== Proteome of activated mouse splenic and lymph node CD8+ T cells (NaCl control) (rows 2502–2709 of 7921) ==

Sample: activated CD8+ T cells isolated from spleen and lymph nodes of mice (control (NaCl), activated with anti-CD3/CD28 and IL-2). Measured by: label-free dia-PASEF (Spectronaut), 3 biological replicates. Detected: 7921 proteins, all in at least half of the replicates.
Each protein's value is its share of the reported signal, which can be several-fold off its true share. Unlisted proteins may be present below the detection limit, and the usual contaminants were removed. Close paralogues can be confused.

2502. Protein phosphatase 1F (Ppm1f)	59 ppm
2503. Rho guanine nucleotide exchange factor 7 (Arhgef7)	59 ppm
2504. SNARE-associated protein Snapin (Snapin)	59 ppm
2505. Pre-mRNA-splicing factor SYF2 (Syf2)	59 ppm
2506. Chromatin accessibility complex protein 1 (Chrac1)	59 ppm
2507. N-terminal kinase-like protein (Scyl1)	59 ppm
2508. DNA replication complex GINS protein SLD5 (Gins4)	59 ppm
2509. WD repeat and HMG-box DNA-binding protein 1 (Wdhd1)	59 ppm
2510. Bifunctional arginine demethylase and lysyl-hydroxylase JMJD6 (Jmjd6)	59 ppm
2511. Cyclic AMP-dependent transcription factor ATF-1 (Atf1)	59 ppm
2512. Long-chain-fatty-acid--CoA ligase 5 (Acsl5)	59 ppm
2513. Baculoviral IAP repeat-containing protein 5 (Birc5)	59 ppm
2514. CCR4-NOT transcription complex subunit 4 (Cnot4)	59 ppm
2515. GMP reductase 2 (Gmpr2)	59 ppm
2516. Delta(14)-sterol reductase LBR (Lbr)	59 ppm
2517. CCR4-NOT transcription complex subunit 8 (Cnot8)	59 ppm
2518. ATP-dependent RNA helicase DDX24 (Ddx24)	59 ppm
2519. Small ribosomal subunit protein mS40 (Mrps18b)	59 ppm
2520. Ubiquitin-associated and SH3 domain-containing protein A (Ubash3a)	59 ppm
2521. EKC/KEOPS complex subunit Tprkb (Tprkb)	59 ppm
2522. Large ribosomal subunit protein uL4m (Mrpl4)	59 ppm
2523. Glutamine amidotransferase-like class 1 domain-containing protein 3, mitochondrial (Gatd3)	59 ppm
2524. Thymocyte nuclear protein 1 (Thyn1)	59 ppm
2525. FAS-associated factor 1 (Faf1)	59 ppm
2526. Transmembrane 9 superfamily member 2 (Tm9sf2)	59 ppm
2527. BUD13 homolog (Bud13)	58 ppm
2528. Protein S100-A13 (S100a13)	58 ppm
2529. Zinc fingers and homeoboxes protein 3 (Zhx3)	58 ppm
2530. Integrator complex subunit 9 (Ints9)	58 ppm
2531. Large ribosomal subunit protein uL10m (Mrpl10)	58 ppm
2532. Inactive C-alpha-formylglycine-generating enzyme 2 (Sumf2)	58 ppm
2533. Mitochondrial inner membrane m-AAA protease component AFG3L2 (Afg3l2)	58 ppm
2534. Large subunit GTPase 1 homolog (Lsg1)	58 ppm
2535. HAUS augmin-like complex subunit 5 (Haus5)	58 ppm
2536. tRNA methyltransferase 10 homolog C (Trmt10c)	58 ppm
2537. Remodeling and spacing factor 1 (Rsf1)	58 ppm
2538. HAUS augmin-like complex subunit 4 (Haus4)	58 ppm
2539. F-box-like/WD repeat-containing protein TBL1XR1 (Tbl1xr1)	58 ppm
2540. Transportin-2 (Tnpo2)	58 ppm
2541. CDK-activating kinase assembly factor MAT1 (Mnat1)	58 ppm
2542. Tetratricopeptide repeat protein 33 (Ttc33)	58 ppm
2543. Activating transcription factor 7-interacting protein 1 (Atf7ip)	58 ppm
2544. Chaperone Ric-8A (Ric8a)	58 ppm
2545. SR-related and CTD-associated factor 8 (Scaf8)	58 ppm
2546. Exportin-7 (Xpo7)	58 ppm
2547. Protein regulator of cytokinesis 1 (Prc1)	58 ppm
2548. Protein max (Max)	58 ppm
2549. Protein CASC3 (Casc3)	58 ppm
2550. Signal transducing adapter molecule 1 (Stam)	58 ppm
2551. Protein archease (Zbtb8os)	58 ppm
2552. Protein NipSnap homolog 3B (Nipsnap3b)	58 ppm
2553. Lariat debranching enzyme (Dbr1)	58 ppm
2554. Protein unc-45 homolog A (Unc45a)	58 ppm
2555. Elongator complex protein 4 (Elp4)	58 ppm
2556. Trafficking protein particle complex subunit 4 (Trappc4)	58 ppm
2557. tRNA N6-adenosine threonylcarbamoyltransferase (Osgep)	58 ppm
2558. NADH dehydrogenase [ubiquinone] iron-sulfur protein 6, mitochondrial (Ndufs6)	58 ppm
2559. Gephyrin (Gphn)	58 ppm
2560. Nuclear nucleic acid-binding protein C1D (C1d)	58 ppm
2561. Histone chaperone ASF1A (Asf1a)	58 ppm
2562. Serine--tRNA ligase, mitochondrial (Sars2)	58 ppm
2563. Origin recognition complex subunit 2 (Orc2)	58 ppm
2564. Replication termination factor 2 (Rtf2)	58 ppm
2565. Large ribosomal subunit protein uL18m (Mrpl18)	58 ppm
2566. Choline-phosphate cytidylyltransferase A (Pcyt1a)	58 ppm
2567. tRNA (guanine(10)-N2)-methyltransferase homolog (Trmt11)	58 ppm
2568. GTPase, IMAP family member 7 (Gimap7)	58 ppm
2569. DNA-directed RNA polymerase III subunit RPC6 (Polr3f)	58 ppm
2570. 28S rRNA (uridine-N(3))-methyltransferase (Spout1)	57 ppm
2571. DISP complex protein LRCH3 (Lrch3)	57 ppm
2572. Calcium/calmodulin-dependent protein kinase type IV (Camk4)	57 ppm
2573. Anaphase-promoting complex subunit 5 (Anapc5)	57 ppm
2574. AN1-type zinc finger protein 6 (Zfand6)	57 ppm
2575. Vacuolar protein sorting-associated protein VTA1 homolog (Vta1)	57 ppm
2576. H/ACA ribonucleoprotein complex non-core subunit NAF1 (Naf1)	57 ppm
2577. Propionyl-CoA carboxylase beta chain, mitochondrial (Pccb)	57 ppm
2578. Predicted gene 884 (Gm884)	57 ppm
2579. Mitochondrial import inner membrane translocase subunit TIM16 (Pam16)	57 ppm
2580. Probable aminopeptidase NPEPL1 (Npepl1)	57 ppm
2581. ADP-ribosylation factor 1 (Arf1)	57 ppm
2582. Coenzyme Q-binding protein COQ10 homolog B, mitochondrial (Coq10b)	57 ppm
2583. CRAL-TRIO domain-containing protein (Bnip2)	57 ppm
2584. ADP-ribosylation factor-binding protein GGA1 (Gga1)	57 ppm
2585. G protein-coupled receptor kinase 6 (Grk6)	57 ppm
2586. DNA methyltransferase 1-associated protein 1 (Dmap1)	57 ppm
2587. Nuclear transcription factor Y subunit alpha (Nfya)	57 ppm
2588. Ragulator complex protein LAMTOR5 (Lamtor5)	57 ppm
2589. Surfeit locus protein 6 (Surf6)	57 ppm
2590. Transcriptional repressor CTCF (Ctcf)	57 ppm
2591. Paired amphipathic helix protein Sin3a (Sin3a)	57 ppm
2592. Polyhomeotic-like protein 2 (Phc2)	57 ppm
2593. ATPase WRNIP1 (Wrnip1)	57 ppm
2594. tRNA (guanine(27)-N(2))-dimethyltransferase (Trmt1l)	57 ppm
2595. Girdin (Ccdc88a)	57 ppm
2596. Vacuolar protein-sorting-associated protein 25 (Vps25)	57 ppm
2597. Nuclear receptor coactivator 1 (Ncoa1)	57 ppm
2598. BAG family molecular chaperone regulator 5 (Bag5)	57 ppm
2599. mRNA-decapping enzyme 1A (Dcp1a)	56 ppm
2600. Ankyrin repeat domain-containing protein 17 (Ankrd17)	56 ppm
2601. tRNA pseudouridine synthase Pus10 (Pus10)	56 ppm
2602. Protein arginine N-methyltransferase 3 (Prmt3)	56 ppm
2603. 3-mercaptopyruvate sulfurtransferase (Mpst)	56 ppm
2604. Transcription factor E2F4 (E2f4)	56 ppm
2605. Speckle targeted PIP5K1A-regulated poly(A) polymerase (Tut1)	56 ppm
2606. ATP-dependent DNA helicase DDX31 (Ddx31)	56 ppm
2607. Superkiller complex protein 3 (Skic3)	56 ppm
2608. Nucleobindin-2 (Nucb2)	56 ppm
2609. Interferon-gamma-inducible GTPase 10 (Gm12250)	56 ppm
2610. Aldehyde dehydrogenase family 16 member A1 (Aldh16a1)	56 ppm
2611. Protein kinase C and casein kinase substrate in neurons protein 1 (Pacsin1)	56 ppm
2612. Torsin-1A (Tor1a)	56 ppm
2613. Mediator of RNA polymerase II transcription subunit 4 (Med4)	56 ppm
2614. SHC SH2 domain-binding protein 1 (Shcbp1)	56 ppm
2615. RAD51-associated protein 1 (Rad51ap1)	56 ppm
2616. Acylglycerol kinase, mitochondrial (Agk)	56 ppm
2617. Ubiquitin-like protein 7 (Ubl7)	56 ppm
2618. Mortality factor 4-like protein 1 (Morf4l1)	56 ppm
2619. Immunity-related GTPase family M protein 1 (Irgm1)	56 ppm
2620. Stromal membrane-associated protein 2 (Smap2)	56 ppm
2621. Hepatoma-derived growth factor-related protein 3 (Hdgfl3)	56 ppm
2622. NudC domain-containing protein 1 (Nudcd1)	56 ppm
2623. Arf-GAP with coiled-coil, ANK repeat and PH domain-containing protein 1 (Acap1)	56 ppm
2624. NADH dehydrogenase [ubiquinone] 1 beta subcomplex subunit 6 (Ndufb6)	56 ppm
2625. Target of Myb1 membrane trafficking protein (Tom1)	56 ppm
2626. Nucleolar complex protein 4 homolog (Noc4l)	56 ppm
2627. Phospholipid hydroperoxide glutathione peroxidase GPX4 (Gpx4)	56 ppm
2628. Bromodomain-containing protein 2 (Brd2)	56 ppm
2629. Protein PRRC2B (Prrc2b)	56 ppm
2630. SAM domain-containing protein SAMSN-1 (Samsn1)	56 ppm
2631. Gem-associated protein 2 (Gemin2)	55 ppm
2632. E3 ubiquitin-protein ligase PPP1R11 (Ppp1r11)	55 ppm
2633. Rab-like protein 6 (Rabl6)	55 ppm
2634. 1-phosphatidylinositol 4,5-bisphosphate phosphodiesterase gamma-1 (Plcg1)	55 ppm
2635. Ubiquitin-conjugating enzyme E2 A (Ube2a)	55 ppm
2636. Mesoderm induction early response protein 1 (Mier1)	55 ppm
2637. Cell division cycle protein 23 homolog (Cdc23)	55 ppm
2638. Ubiquitin-conjugating enzyme E2 H (Ube2h)	55 ppm
2639. Zinc finger protein 955B (Zfp955b)	55 ppm
2640. Coiled-coil domain-containing protein 6 (Ccdc6)	55 ppm
2641. CCR4-NOT transcription complex subunit 9 (Cnot9)	55 ppm
2642. SLAIN motif-containing protein 2 (Slain2)	55 ppm
2643. DEAH (Asp-Glu-Ala-His) box polypeptide 37 (Dhx37)	55 ppm
2644. NADH dehydrogenase [ubiquinone] flavoprotein 3, mitochondrial (Ndufv3)	55 ppm
2645. Zinc finger CCCH domain-containing protein 14 (Zc3h14)	55 ppm
2646. Friend leukemia integration 1 transcription factor (Fli1)	55 ppm
2647. DnaJ heat shock protein family (Hsp40) member C13 (Dnajc13)	55 ppm
2648. G-patch domain and KOW motifs-containing protein (Gpkow)	55 ppm
2649. Armadillo repeat-containing protein 1 (Armc1)	55 ppm
2650. Histone RNA hairpin-binding protein (Slbp)	55 ppm
2651. CXXC motif containing zinc binding protein (Czib)	55 ppm
2652. Calcineurin subunit B type 1 (Ppp3r1)	55 ppm
2653. Ras-related protein Rab-35 (Rab35)	55 ppm
2654. CWF19-like protein 1 (Cwf19l1)	54 ppm
2655. Transcription initiation factor TFIID subunit 12 (Taf12)	54 ppm
2656. Tropomodulin-2 (Tmod2)	54 ppm
2657. Rho GTPase-activating protein 25 (Arhgap25)	54 ppm
2658. CREB-regulated transcription coactivator 2 (Crtc2)	54 ppm
2659. Bromodomain adjacent to zinc finger domain protein 1A (Baz1a)	54 ppm
2660. Cleavage stimulation factor subunit 1 (Cstf1)	54 ppm
2661. Kinase D-interacting substrate 220 (Kidins220)	54 ppm
2662. Ubiquitin carboxyl-terminal hydrolase 47 (Usp47)	54 ppm
2663. Acyl-coenzyme A thioesterase 13 (Acot13)	54 ppm
2664. Transcription termination factor 2 (Ttf2)	54 ppm
2665. RIKEN cDNA 2310022A10 gene (2310022A10Rik)	54 ppm
2666. SRA stem-loop-interacting RNA-binding protein, mitochondrial (Slirp)	54 ppm
2667. cAMP-dependent protein kinase type II-alpha regulatory subunit (Prkar2a)	54 ppm
2668. GTP-binding protein Rit1 (Rit1)	54 ppm
2669. Glycine cleavage system H protein, mitochondrial (Gcsh)	54 ppm
2670. NADH dehydrogenase [ubiquinone] 1 beta subcomplex subunit 4 (Ndufb4)	54 ppm
2671. Very-long-chain enoyl-CoA reductase (Tecr)	54 ppm
2672. Programmed cell death protein 4 (Pdcd4)	54 ppm
2673. Spliceosome-associated protein CWC27 homolog (Cwc27)	54 ppm
2674. AP-1 complex subunit sigma-1A (Ap1s1)	54 ppm
2675. Bifunctional polynucleotide phosphatase/kinase (Pnkp)	54 ppm
2676. TATA-box-binding protein (Tbp)	54 ppm
2677. Probable arginine--tRNA ligase, mitochondrial (Rars2)	54 ppm
2678. GEL complex subunit OPTI (Rab5if)	54 ppm
2679. PHD finger protein 23 (Phf23)	54 ppm
2680. Phosphoinositide 5-phosphatase (Synj1)	54 ppm
2681. Retinoid-inducible serine carboxypeptidase (Scpep1)	53 ppm
2682. Rab GTPase-activating protein 1-like (Rabgap1l)	53 ppm
2683. Nuclear receptor-binding protein (Nrbp1)	53 ppm
2684. Nuclear receptor corepressor 1 (Ncor1)	53 ppm
2685. URB2 ribosome biogenesis 2 homolog (S. cerevisiae) (Urb2)	53 ppm
2686. Nucleolar and spindle-associated protein 1 (Nusap1)	53 ppm
2687. C2H2-type domain-containing protein (Zfp280b)	53 ppm
2688. WD repeat-containing protein 70 (Wdr70)	53 ppm
2689. Protein ELYS (Ahctf1)	53 ppm
2690. Z-DNA-binding protein 1 (Zbp1)	53 ppm
2691. Prolyl-tRNA synthetase associated domain-containing protein 1 (Prorsd1)	53 ppm
2692. SWI/SNF-related matrix-associated actin-dependent regulator of chromatin subfamily D member 2 (Smarcd2)	53 ppm
2693. Coiled-coil domain-containing protein 43 (Ccdc43)	53 ppm
2694. Beta-arrestin-2 (Arrb2)	53 ppm
2695. Methyltransferase-like 26 (Mettl26)	53 ppm
2696. Small ribosomal subunit protein bS21m (Mrps21)	53 ppm
2697. Calcium/calmodulin-dependent protein kinase type II subunit gamma (Camk2g)	53 ppm
2698. Casein kinase I isoform alpha (Csnk1a1)	53 ppm
2699. Syntaxin-binding protein 2 (Stxbp2)	53 ppm
2700. Poly(A) polymerase alpha (Papola)	53 ppm
2701. Cathepsin S (Ctss)	53 ppm
2702. Poly(ADP-ribose) glycohydrolase (Parg)	53 ppm
2703. Large ribosomal subunit protein mL64 (Gadd45gip1)	53 ppm
2704. Chromodomain-helicase-DNA-binding protein 8 (Chd8)	53 ppm
2705. DBIRD complex subunit ZNF326 (Znf326)	53 ppm
2706. Haloacid dehalogenase-like hydrolase domain-containing 5 (Hdhd5)	53 ppm
2707. Vacuolar-sorting protein SNF8 (Snf8)	53 ppm
2708. TP53-binding protein 1 (Tp53bp1)	53 ppm
2709. Tyrosine-protein kinase (Jak1)	53 ppm